## eif-3.B (Eukaryotic translation initiation factor 3 subunit B), Caenorhabditis elegans

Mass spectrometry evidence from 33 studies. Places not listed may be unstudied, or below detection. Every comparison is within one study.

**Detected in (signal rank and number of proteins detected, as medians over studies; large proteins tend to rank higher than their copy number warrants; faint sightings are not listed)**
  whole animal | no. 300 of 4700 (4 studies, 150 to 550)
  gonad | no. 230 of 2500 (1 study)
  embryo | no. 200 of 1900 (1 study)
  larva | no. 310 of 3300 (1 study)
  young adult | no. 320 of 3000 (4 studies, 100 to 700)
  whole body | no. 470 of 5100 (9 studies, middle half 360 to 640)
  whole organism | no. 440 of 4100 (6 studies, 280 to 820)
  L4 larva | no. 480 of 3800 (2 studies, 440 to 530)
  dauer larva | no. 490 of 3100 (1 study)
  germline | no. 240 of 720 (1 study)
  intestine | no. 520 of 2100 (1 study)
  adult worm | no. 540 of 2100 (1 study)
  whole worm | no. 590 of 1400 (1 study)

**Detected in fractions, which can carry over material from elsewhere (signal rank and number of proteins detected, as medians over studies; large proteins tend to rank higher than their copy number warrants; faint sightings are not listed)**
  L4 larva, mitochondria | no. 260 of 5900 (1 study)
  whole animal, insoluble fraction | no. 310 of 3900 (1 study)
  whole-animal lysate, insoluble fraction | no. 370 of 2700 (1 study)
  whole-animal lysate, soluble fraction | no. 530 of 4000 (1 study)
  whole animal, polysomes | no. 480 of 2900 (1 study)

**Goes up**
  whole daf-2(e1370) mutant Caenorhabditis elegans larvae | L3 larvae (exiting dauer) vs dauer larvae | 1.9-fold (n=3)

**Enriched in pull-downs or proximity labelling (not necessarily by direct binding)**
  immunoprecipitates from wild-type Caenorhabditis elegans at day 5 of adulthood | anti-Lys48-linked polyubiquitin IP vs anti-FLAG control IP | 6.8-fold (n=3)
  oligo(dT) pull-downs from young adult wild-type Caenorhabditis elegans worms | UV-crosslinked vs non-crosslinked oligo(dT) capture, wild type | 5.1-fold (n=2)
  anti-GFP immunoprecipitates from Caenorhabditis elegans animals | ENDU-2::EGFP pull-down vs control pull-down | quantified only in ENDU-2 IP (n=2)

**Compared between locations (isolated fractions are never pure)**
  Caenorhabditis elegans | gonad vs intestine, single-worm tissue | 2.1-fold higher (n=6)
  Caenorhabditis elegans | gonad vs intestine | 2.9-fold higher (n=3)